Title: PHD finger protein 21B (Phf21b) in Mus musculus

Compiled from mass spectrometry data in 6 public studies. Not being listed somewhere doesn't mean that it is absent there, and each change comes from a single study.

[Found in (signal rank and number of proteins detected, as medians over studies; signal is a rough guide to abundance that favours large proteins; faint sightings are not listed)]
  embryonic cerebral cortex: #2900 of 6200 (2 studies, 1200 to 4700)
  MIN6 cells: #4100 of 8300 (1 study)

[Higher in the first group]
  Oat knockout vs heterozygous — retina of Oat mutant mouse line — 2.1× (n=4)

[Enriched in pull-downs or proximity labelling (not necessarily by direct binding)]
  anti-MYT1L pull-down vs IgG control, in wild-type mice — immunoprecipitates from brain hemispheres of newborn (P0) mice — quantified only in WT MYT1L IP (n=3)
  anti-MYT1L pull-down vs IgG control, in heterozygous Myt1l mutant mice — immunoprecipitates from brain hemispheres of newborn (P0) mice — quantified only in HET MYT1L IP (n=3)
  anti-MYT1L pull-down vs IgG control, in homozygous Myt1l mutant mice — immunoprecipitates from brain hemispheres of newborn (P0) mice — quantified only in HOM MYT1L IP (n=3)

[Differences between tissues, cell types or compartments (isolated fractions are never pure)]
  nucleus vs cytosol — mouse neural stem cells — 2.2× lower (n=4)